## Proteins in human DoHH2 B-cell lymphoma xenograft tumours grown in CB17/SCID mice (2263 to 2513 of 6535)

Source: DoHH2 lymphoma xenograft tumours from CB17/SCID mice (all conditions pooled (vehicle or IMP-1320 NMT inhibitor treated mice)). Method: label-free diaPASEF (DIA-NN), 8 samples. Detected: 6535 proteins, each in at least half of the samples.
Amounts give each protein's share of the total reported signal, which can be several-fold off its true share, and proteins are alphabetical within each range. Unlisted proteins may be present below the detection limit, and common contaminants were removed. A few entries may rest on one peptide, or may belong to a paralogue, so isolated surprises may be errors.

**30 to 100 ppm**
AAAS
ACAD8
ACBD3
ACO1
ACTN2/ACTN1
ADISSP
ADO
AKR1B10
ALDH1L1
ANAPC1
ANAPC7
ANKHD1/ANKRD17
ARAP1
ARHGAP25
ARID1A
ARMC1
ASDURF
ASL
ASPSCR1
ATP5MJ
ATP6V0D1
ATXN10
BAG2
BAX
BCL10
BLK
BLVRA
BOD1L1
BUD23
C2orf49
C9orf78
CADPS/CADPS2
CARNMT1
CC2D1A
CCDC117
CD81
CDK7
CETN2
CFAP298
CFL2
CHCHD3
CIAO1
CMC1
CNPY3
CNPY4
COPS5
COX6A1
CPNE3
CPPED1
CRYBG1
CSTF2T
CUL5
CWC15
CYB5R3
CYTH1/CYTH2
DDX18
DDX46
DDX50
DNAAF5
DNM1L
DPT
DPYSL3
EFL1
ELP2
ELP4
EPM2AIP1
EVL
EXOSC10
EXOSC3
FAIM
FAM162A
FLOT1
FOXK1
GABPA
GAK
GALE
GATAD2A/GATAD2B
GATAD2B
GATM
GID8
GNG7
GPATCH11
GPKOW
GRAP
GRIPAP1
GRN
GSTA5/GSTA1/GSTA2/…
HABP2
HDAC6
HELLS
HEXB
HIP1R
HMBS
HMOX1
HSPB1
IL1RAP
INPPL1
INTS11
IREB2
IST1
ISY1
KANK2
KCNAB2
KDM3B
KIAA1143
KLHL14
KPNA1
KYAT1
LARP4B
LARS2
LLPH
LPP
LRRC20
LRSAM1
LYRM7
MAP4K1
MAPK8/MAPK9/MAPK10
MAPRE2
MDC1
MDP1
MED20
MEF2C
METTL13
MGME1
MOB4
MOCS2
MRPL14
MRPL3
MRPL34
MRPS15
MRPS2
MRPS21
MRPS25
MRPS33
MSL1
MTA1
MTIF2
MYBBP1A
MYH10/MYH11
MYOM2
NARS2
NCAPG
NDUFA9
NDUFS8
NELFB
NOP2
NTPCR
NUDT4B/NUDT4
NUDT9
NUFIP2
NUP160
NUP35
OGFOD1
PELP1
PES1
PHAX
PIH1D1
PLAA
PLIN4
PLRG1
POLDIP3
POLR2J/POLR2J2/POLR2J3
POP1
POR
PPP1R2/PPP1R2B
PRKAR1B
PRRC2A
PSME3IP1
PSME4
PSMG4
PTER
PTPRCAP
PYGL
RABEPK
RAF1/BRAF
RBM33
RBM39
RBM7
RCN2
RFTN1
RMC1
RPAP3
RPL22L1
RPN1
RRP12
RRP1B
RSL1D1
RTF1
RTN4
SEC16A
SEC22B
SHOC2
SIN3A
SIRT1
SMAD2
SMAD3/SMAD2
SMAP2
SNAPIN
SON
SP100/SP140L
SPC25
SPIN1
SQSTM1
SRPRB
SRRM1
STAP1
STEEP1
STK10
STX6
STXBP2
SUPT5H
SUZ12
SYNRG
TAB1
TAF7
TAOK3/TAOK1
TASOR2
TDP1
THOC5
TIA1
TIMM21
TIMM8B
TMED9
TMEM109
TMEM123
TOE1
TOMM70
TOX4/TOX/TOX3
TPP1
TPPP3
TRAPPC4
TRIAP1
TSC22D4
TSR2
TUBGCP2
TXNL4A
UBE2O
UBL4A
UNG
UQCR10
USF2
USP13
USP8
VPS33B
VWA8
WDR12
WDR48
YARS2
YLPM1
ZC4H2
ZNF106